# DG 42:1

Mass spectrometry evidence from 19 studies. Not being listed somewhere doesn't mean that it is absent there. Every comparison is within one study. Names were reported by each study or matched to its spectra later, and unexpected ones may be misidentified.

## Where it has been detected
• sciatic nerve (Mus musculus) — 3 studies
• Huh-7 Lok cells (Homo sapiens) — 2 studies
• blood plasma (Mus musculus) — 2 studies
• liver (Mus musculus) — 2 studies
• Huh7 cells (Homo sapiens) — 1 study
• GSC 8-11 cells (Homo sapiens) — 1 study
• 22Rv1 cells (Homo sapiens) — 1 study
• hepatocytes (Homo sapiens) — 1 study
• blood plasma (Homo sapiens) — 1 study
• HEK293T cells (Homo sapiens) — 1 study
• dorsal root ganglion (Mus musculus) — 1 study
• epididymal adipose tissue (Mus musculus) — 1 study
• cerebral cortex (Mus musculus) — 1 study
• kidney (Mus musculus) — 1 study
• ear skin (Mus musculus) — 1 study
• heart (Mus musculus) — 1 study
• inguinal adipose tissue (Mus musculus) — 1 study
• perigonadal adipose tissue (Mus musculus) — 1 study
• distal colon (Rattus norvegicus) — 1 study

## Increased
• cultured primary human hepatocytes; fatty acid-enriched medium vs untreated: 3.8x (n=4)

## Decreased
• cerebral cortex of male C57BL/6J mice; aged (112 weeks) vs young (8 weeks): 2.7x (n=5)
• heart of 75-day-old mice; CHCHD10 S55L mutant vs wild type, both on control diet: 2.2x (n=8)